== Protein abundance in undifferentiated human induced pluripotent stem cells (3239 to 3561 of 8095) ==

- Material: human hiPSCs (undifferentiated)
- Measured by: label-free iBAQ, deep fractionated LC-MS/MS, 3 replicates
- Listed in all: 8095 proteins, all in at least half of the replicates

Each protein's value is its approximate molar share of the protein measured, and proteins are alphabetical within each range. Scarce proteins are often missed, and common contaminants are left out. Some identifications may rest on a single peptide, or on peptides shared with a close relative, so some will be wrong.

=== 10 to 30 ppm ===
- AATF (Protein AATF)
- ABHD12 (Lysophosphatidylserine lipase ABHD12)
- ABLIM1 (Actin-binding LIM protein 1)
- ABRAXAS2 (BRISC complex subunit Abraxas 2)
- ACADSB (Short/branched chain specific acyl-CoA dehydrogenase, mitochondrial)
- ACAP2 (Arf-GAP with coiled-coil, ANK repeat and PH domain-containing protein 2)
- ACBD6 (Acyl-CoA-binding domain-containing protein 6)
- AKAP8L (A-kinase anchor protein 8-like)
- ALCAM (CD166 antigen)
- ALG6 (Dolichyl pyrophosphate Man9GlcNAc2 alpha-1,3-glucosyltransferase)
- ANAPC2 (Anaphase-promoting complex subunit 2)
- ANKRD28 (Serine/threonine-protein phosphatase 6 regulatory ankyrin repeat subunit A)
- ANXA4 (Annexin A4)
- APIP (Methylthioribulose-1-phosphate dehydratase)
- ARAF (Serine/threonine-protein kinase A-Raf)
- ARHGEF40 (Rho guanine nucleotide exchange factor 40)
- ARMC1 (Armadillo repeat-containing protein 1)
- ARVCF (Splicing regulator ARVCF)
- ASCC1 (Activating signal cointegrator 1 complex subunit 1)
- ATG5 (Autophagy protein 5)
- ATG7 (Ubiquitin-like modifier-activating enzyme ATG7)
- ATOX1 (Copper transport protein ATOX1)
- ATP5ME (ATP synthase F(0) complex subunit e, mitochondrial)
- ATRX (Transcriptional regulator ATRX)
- ATXN3 (Ataxin-3)
- ATXN7L3B (Ataxin-7-like protein 3B)
- BAIAP2 (BAR/IMD domain-containing adapter protein 2)
- BAIAP2L1 (BAR/IMD domain-containing adapter protein 2-like 1)
- BAZ2A (Bromodomain adjacent to zinc finger domain protein 2A)
- BCL2L12 (Bcl-2-like protein 12)
- BCL9 (B-cell CLL/lymphoma 9 protein)
- BIN1 (Myc box-dependent-interacting protein 1)
- BPNT1 (3'(2'),5'-bisphosphate nucleotidase 1)
- BRAP (BRCA1-associated protein)
- BRCC3 (Lys-63-specific deubiquitinase BRCC36)
- BUD23 (18S rRNA (guanine-N(7))-methyltransferase)
- C11orf68 (UPF0696 protein C11orf68)
- CA2 (Carbonic anhydrase 2)
- CAB39 (Calcium-binding protein 39)
- CACNA2D1 (Voltage-dependent calcium channel subunit alpha-2/delta-1)
- CAMKV (CaM kinase-like vesicle-associated protein)
- CAMSAP2 (Calmodulin-regulated spectrin-associated protein 2)
- CBFB (Core-binding factor subunit beta)
- CCDC12 (Coiled-coil domain-containing protein 12)
- CCDC134 (Coiled-coil domain-containing protein 134)
- CCDC25 (Coiled-coil domain-containing protein 25)
- CCDC51 (Mitochondrial potassium channel)
- CCDC88C (Protein Daple)
- CDC37L1 (Hsp90 co-chaperone Cdc37-like 1)
- CDC40 (Pre-mRNA-processing factor 17)
- CDC6 (Cell division control protein 6 homolog)
- CDCA2 (Cell division cycle-associated protein 2)
- CDH2 (Cadherin-2)
- CELF2 (CUGBP Elav-like family member 2)
- CEP43 (Centrosomal protein 43)
- CHCHD5 (Coiled-coil-helix-coiled-coil-helix domain-containing protein 5)
- CHGB (Secretogranin-1)
- CHMP6 (Charged multivesicular body protein 6)
- CHUK (Inhibitor of nuclear factor kappa-B kinase subunit alpha)
- CIAO2B (Cytosolic iron-sulfur assembly component 2B)
- CLP1 (Polyribonucleotide 5'-hydroxyl-kinase Clp1)
- CMTR1 (Cap-specific mRNA (nucleoside-2'-O-)-methyltransferase 1)
- CNOT11 (CCR4-NOT transcription complex subunit 11)
- COX20 (Cytochrome c oxidase assembly protein COX20, mitochondrial)
- CPPED1 (Serine/threonine-protein phosphatase CPPED1)
- CRABP2 (Cellular retinoic acid-binding protein 2)
- CREB1 (Cyclic AMP-responsive element-binding protein 1)
- CRISPLD1 (Cysteine-rich secretory protein LCCL domain-containing 1)
- CTSB (Cathepsin B)
- CUTA (Protein CutA)
- CWF19L1 (CWF19-like protein 1)
- CYP20A1 (Cytochrome P450 20A1)
- DBR1 (Lariat debranching enzyme)
- DCAF1 (DDB1- and CUL4-associated factor 1)
- DCUN1D3 (DCN1-like protein 3)
- DDAH1 (N(G),N(G)-dimethylarginine dimethylaminohydrolase 1)
- DDX49 (Probable ATP-dependent RNA helicase DDX49)
- DEFA1 (Neutrophil defensin 1)
- DGLUCY (D-glutamate cyclase, mitochondrial)
- DHX37 (Probable ATP-dependent RNA helicase DHX37)
- DHX8 (ATP-dependent RNA helicase DHX8)
- DNAJB12 (DnaJ homolog subfamily B member 12)
- DNAJB6 (DnaJ homolog subfamily B member 6)
- DNAJC5 (DnaJ homolog subfamily C member 5)
- DOCK1 (Dedicator of cytokinesis protein 1)
- DOHH (Deoxyhypusine hydroxylase)
- DPH6 (Diphthine--ammonia ligase)
- DPM3 (Dolichol-phosphate mannosyltransferase subunit 3)
- DPP9 (Dipeptidyl peptidase 9)
- DYRK1A (Dual specificity tyrosine-phosphorylation-regulated kinase 1A)
- ECD (Protein ecdysoneless homolog)
- EHBP1 (EH domain-binding protein 1)
- EIF2D (Eukaryotic translation initiation factor 2D)
- EIPR1 (EARP and GARP complex-interacting protein 1)
- EMILIN1 (EMILIN-1)
- EPHA2 (Ephrin type-A receptor 2)
- EPHB2 (Ephrin type-B receptor 2)
- ERAL1 (GTPase Era, mitochondrial)
- ERAP1 (Endoplasmic reticulum aminopeptidase 1)
- ESYT2 (Extended synaptotagmin-2)
- EXD2 (Exonuclease 3'-5' domain-containing protein 2)
- EXOSC3 (Exosome complex component RRP40)
- FADD (FAS-associated death domain protein)
- FBXL18 (F-box/LRR-repeat protein 18)
- FBXO30 (F-box only protein 30)
- FHL3 (Four and a half LIM domains protein 3)
- FIBP (Acidic fibroblast growth factor intracellular-binding protein)
- FIS1 (Mitochondrial fission 1 protein)
- GABARAPL1 (Gamma-aminobutyric acid receptor-associated protein-like 1)
- GCC2 (GRIP and coiled-coil domain-containing protein 2)
- GRB7 (Growth factor receptor-bound protein 7)
- GRK2 (Beta-adrenergic receptor kinase 1)
- GULP1 (PTB domain-containing engulfment adapter protein 1)
- GYS1 (Glycogen [starch] synthase, muscle)
- HABP2 (Factor VII-activating protease)
- HARS2 (Histidine--tRNA ligase, mitochondrial)
- HERC1 (Probable E3 ubiquitin-protein ligase HERC1)
- HP1BP3 (Heterochromatin protein 1-binding protein 3)
- HSPA13 (Heat shock 70 kDa protein 13)
- IER3IP1 (Immediate early response 3-interacting protein 1)
- IGF1R (Insulin-like growth factor 1 receptor)
- IMP4 (U3 small nucleolar ribonucleoprotein protein IMP4)
- INTS4 (Integrator complex subunit 4)
- KDM2A (Lysine-specific demethylase 2A)
- KIN (DNA/RNA-binding protein KIN17)
- KLHL11 (Kelch-like protein 11)
- LACTB2 (Endoribonuclease LACTB2)
- LCAT (Phosphatidylcholine-sterol acyltransferase)
- LEMD2 (LEM domain-containing protein 2)
- LGALSL (Galectin-related protein)
- LIMD1 (LIM domain-containing protein 1)
- LLGL2 (LLGL scribble cell polarity complex component 2)
- LRSAM1 (E3 ubiquitin-protein ligase LRSAM1)
- LRWD1 (Leucine-rich repeat and WD repeat-containing protein 1)
- LYN (Tyrosine-protein kinase Lyn)
- LZIC (Protein LZIC)
- MAGED1 (Melanoma-associated antigen D1)
- MAP1A (Microtubule-associated protein 1A)
- MAP2K4 (Dual specificity mitogen-activated protein kinase kinase 4)
- MAP3K7 (Mitogen-activated protein kinase kinase kinase 7)
- MAPK14 (Mitogen-activated protein kinase 14)
- MAZ (Myc-associated zinc finger protein)
- MEAK7 (MTOR-associated protein MEAK7)
- MFN1 (Mitofusin-1)
- MIS18A (Protein Mis18-alpha)
- MIS18BP1 (Mis18-binding protein 1)
- MORF4L2 (Mortality factor 4-like protein 2)
- MPG (DNA-3-methyladenine glycosylase)
- MPHOSPH6 (M-phase phosphoprotein 6)
- MPP2 (MAGUK p55 subfamily member 2)
- MRPL17 (Large ribosomal subunit protein bL17m)
- MRPL24 (Large ribosomal subunit protein uL24m)
- MRPL28 (Large ribosomal subunit protein bL28m)
- MRPL32 (Large ribosomal subunit protein bL32m)
- MRPL40 (Large ribosomal subunit protein mL40)
- MRPL47 (Large ribosomal subunit protein uL29m)
- MRPS16 (Small ribosomal subunit protein bS16m)
- MRPS25 (Small ribosomal subunit protein mS25)
- MRPS34 (Small ribosomal subunit protein mS34)
- MTCL1 (Microtubule cross-linking factor 1)
- MYCBP2 (E3 ubiquitin-protein ligase MYCBP2)
- MYD88 (Myeloid differentiation primary response protein MyD88)
- MYO7A (Unconventional myosin-VIIa)
- NAA35 (N-alpha-acetyltransferase 35, NatC auxiliary subunit)
- NAB2 (NGFI-A-binding protein 2)
- NCBP3 (Nuclear cap-binding protein subunit 3)
- NCK2 (Cytoplasmic protein NCK2)
- NDUFA12 (NADH dehydrogenase [ubiquinone] 1 alpha subcomplex subunit 12)
- NDUFA8 (NADH dehydrogenase [ubiquinone] 1 alpha subcomplex subunit 8)
- NDUFB4 (NADH dehydrogenase [ubiquinone] 1 beta subcomplex subunit 4)
- NDUFB8 (NADH dehydrogenase [ubiquinone] 1 beta subcomplex subunit 8, mitochondrial)
- NEPRO (Nucleolus and neural progenitor protein)
- NF1 (Neurofibromin)
- NFRKB (Nuclear factor related to kappa-B-binding protein)
- NFU1 (NFU1 iron-sulfur cluster scaffold homolog, mitochondrial)
- NGLY1 (Peptide-N(4)-(N-acetyl-beta-glucosaminyl)asparagine amidase)
- NIPBL (Nipped-B-like protein)
- NME3 (Nucleoside diphosphate kinase 3)
- NMRAL1 (NmrA-like family domain-containing protein 1)
- NOP53 (Ribosome biogenesis protein NOP53)
- NOS1AP (Carboxyl-terminal PDZ ligand of neuronal nitric oxide synthase protein)
- NSUN6 (tRNA (cytosine(72)-C(5))-methyltransferase NSUN6)
- NUCB2 (Nucleobindin-2)
- NUSAP1 (Nucleolar and spindle-associated protein 1)
- ODR4 (Protein odr-4 homolog)
- OSBPL8 (Oxysterol-binding protein-related protein 8)
- P4HA1 (Prolyl 4-hydroxylase subunit alpha-1)
- PAAF1 (Proteasomal ATPase-associated factor 1)
- PALD1 (Paladin)
- PANK4 (4'-phosphopantetheine phosphatase)
- PARG (Poly(ADP-ribose) glycohydrolase)
- PASK (PAS domain-containing serine/threonine-protein kinase)
- PCF11 (Pre-mRNA cleavage complex 2 protein Pcf11)
- PCYOX1L (Prenylcysteine oxidase 1-like)
- PHC1 (Polyhomeotic-like protein 1)
- PHKA1 (Phosphorylase b kinase regulatory subunit alpha, skeletal muscle isoform)
- PI4KA (Phosphatidylinositol 4-kinase alpha)
- PIGS (GPI-anchor transamidase component PIGS)
- PIK3R1 (Phosphatidylinositol 3-kinase regulatory subunit alpha)
- PLPP6 (Polyisoprenoid diphosphate/phosphate phosphohydrolase PLPP6)
- PLTP (Phospholipid transfer protein)
- POLB (DNA polymerase beta)
- POLR2D (DNA-directed RNA polymerase II subunit RPB4)
- POLR2G (DNA-directed RNA polymerase II subunit RPB7)
- POLR3D (DNA-directed RNA polymerase III subunit RPC4)
- POM121 (Nuclear envelope pore membrane protein POM 121)
- POMP (Proteasome maturation protein)
- POP1 (Ribonucleases P/MRP protein subunit POP1)
- PPCS (Phosphopantothenate--cysteine ligase)
- PPP1R21 (Protein phosphatase 1 regulatory subunit 21)
- PPP2R5C (Serine/threonine-protein phosphatase 2A 56 kDa regulatory subunit gamma isoform)
- PPP6R1 (Serine/threonine-protein phosphatase 6 regulatory subunit 1)
- PREPL (Prolyl endopeptidase-like)
- PRKCE (Protein kinase C epsilon type)
- PRORP (Mitochondrial ribonuclease P catalytic subunit)
- PRPF39 (Pre-mRNA-processing factor 39)
- PTGES2 (Prostaglandin E synthase 2)
- PTGR2 (Prostaglandin reductase 2)
- PYGL (Glycogen phosphorylase, liver form)
- QRSL1 (Glutamyl-tRNA(Gln) amidotransferase subunit A, mitochondrial)
- QTRT1 (Queuine tRNA-ribosyltransferase catalytic subunit 1)
- RAB11FIP1 (Rab11 family-interacting protein 1)
- RAB23 (Ras-related protein Rab-23)
- RAB39B (Ras-related protein Rab-39B)
- RABAC1 (Prenylated Rab acceptor protein 1)
- RALGAPB (Ral GTPase-activating protein subunit beta)
- RBM19 (Probable RNA-binding protein 19)
- RBM7 (RNA-binding protein 7)
- RELA (Transcription factor p65)
- RHOT1 (Mitochondrial Rho GTPase 1)
- RNASEH2B (Ribonuclease H2 subunit B)
- RNF138 (E3 ubiquitin-protein ligase RNF138)
- RNF25 (E3 ubiquitin-protein ligase RNF25)
- RNPS1 (RNA-binding protein with serine-rich domain 1)
- RPE (Ribulose-phosphate 3-epimerase)
- RPP38 (Ribonuclease P protein subunit p38)
- RPS4Y1 (Small ribosomal subunit protein eS4, Y isoform 1)
- RRP1 (Ribosomal RNA processing protein 1 homolog A)
- RWDD1 (RWD domain-containing protein 1)
- SAP30 (Histone deacetylase complex subunit SAP30)
- SAP30BP (SAP30-binding protein)
- SCAMP2 (Secretory carrier-associated membrane protein 2)
- SCLY (Selenocysteine lyase)
- SCPEP1 (Retinoid-inducible serine carboxypeptidase)
- SEPTIN3 (Neuronal-specific septin-3)
- SHC1 (SHC-transforming protein 1)
- SIRT1 (NAD-dependent protein deacetylase sirtuin-1)
- SIRT5 (NAD-dependent protein deacylase sirtuin-5, mitochondrial)
- SKA2 (Spindle and kinetochore-associated protein 2)
- SLC12A2 (Solute carrier family 12 member 2)
- SLC25A12 (Electrogenic aspartate/glutamate antiporter SLC25A12, mitochondrial)
- SLC38A1 (Sodium-coupled neutral amino acid symporter 1)
- SLC39A10 (Zinc transporter ZIP10)
- SLC39A14 (Metal cation symporter ZIP14)
- SLC5A6 (Sodium-dependent multivitamin transporter)
- SMC6 (Structural maintenance of chromosomes protein 6)
- SMPDL3B (Acid sphingomyelinase-like phosphodiesterase 3b)
- SNAP29 (Synaptosomal-associated protein 29)
- SNX17 (Sorting nexin-17)
- SNX9 (Sorting nexin-9)
- SOX2 (Transcription factor SOX-2)
- SPDL1 (Protein Spindly)
- SPRYD4 (SPRY domain-containing protein 4)
- SQLE (Squalene monooxygenase)
- SRP19 (Signal recognition particle 19 kDa protein)
- SSNA1 (Microtubule nucleation factor SSNA1)
- STAG1 (Cohesin subunit SA-1)
- STARD7 (StAR-related lipid transfer protein 7, mitochondrial)
- STX18 (Syntaxin-18)
- SUDS3 (Sin3 histone deacetylase corepressor complex component SDS3)
- SYNE1 (Nesprin-1)
- SYPL1 (Synaptophysin-like protein 1)
- TAF10 (Transcription initiation factor TFIID subunit 10)
- TAF7 (Transcription initiation factor TFIID subunit 7)
- TAX1BP3 (Tax1-binding protein 3)
- TBPL1 (TATA box-binding protein-like 1)
- TCF12 (Transcription factor 12)
- TCF7L1 (Transcription factor 7-like 1)
- TEAD4 (Transcriptional enhancer factor TEF-3)
- TET2 (Methylcytosine dioxygenase TET2)
- TLK1 (Serine/threonine-protein kinase tousled-like 1)
- TMEM209 (Transmembrane protein 209)
- TMEM30A (Cell cycle control protein 50A)
- TMT1A (Thiol S-methyltransferase TMT1A)
- TOM1 (Target of Myb1 membrane trafficking protein)
- TOMM20 (Mitochondrial import receptor subunit TOM20 homolog)
- TOMM6 (Mitochondrial import receptor subunit TOM6 homolog)
- TOP3B (DNA topoisomerase 3-beta-1)
- TOR1AIP2 (Torsin-1A-interacting protein 2)
- TOX4 (TOX high mobility group box family member 4)
- TRAFD1 (TRAF-type zinc finger domain-containing protein 1)
- TRMT2A (tRNA (uracil-5-)-methyltransferase homolog A)
- TRMT5 (tRNA (guanine(37)-N(1))-methyltransferase)
- TTI2 (TELO2-interacting protein 2)
- TUSC3 (Dolichyl-diphosphooligosaccharide--protein glycosyltransferase subunit TUSC3)
- TWF1 (Twinfilin-1)
- UBA5 (Ubiquitin-like modifier-activating enzyme 5)
- UBE2D1 (Ubiquitin-conjugating enzyme E2 D1)
- UBE2G2 (Ubiquitin-conjugating enzyme E2 G2)
- UBE2Q1 (Ubiquitin-conjugating enzyme E2 Q1)
- UBL4A (Ubiquitin-like protein 4A)
- USP28 (Ubiquitin carboxyl-terminal hydrolase 28)
- USP8 (Ubiquitin carboxyl-terminal hydrolase 8)
- VAMP8 (Vesicle-associated membrane protein 8)
- VCPIP1 (Deubiquitinating protein VCPIP1)
- VPS13C (Intermembrane lipid transfer protein VPS13C)
- VPS16 (Vacuolar protein sorting-associated protein 16 homolog)
- VWA5A (von Willebrand factor A domain-containing protein 5A)
- WASHC4 (WASH complex subunit 4)
- WBP2 (WW domain-binding protein 2)
- WDR45B (WD repeat domain phosphoinositide-interacting protein 3)
- WNK2 (Serine/threonine-protein kinase WNK2)
- WRNIP1 (ATPase WRNIP1)
- YEATS4 (YEATS domain-containing protein 4)
- ZC2HC1A (Zinc finger C2HC domain-containing protein 1A)
- ZC3H7B (Zinc finger CCCH domain-containing protein 7B)
- ZFHX3 (Zinc finger homeobox protein 3)
- ZFPL1 (Zinc finger protein-like 1)
- ZNF217 (Zinc finger protein 217)
- ZNF24 (Zinc finger protein 24)
- ZNF445 (Zinc finger protein 445)
- ZNF598 (E3 ubiquitin-protein ligase ZNF598)
- ZNF687 (Zinc finger protein 687)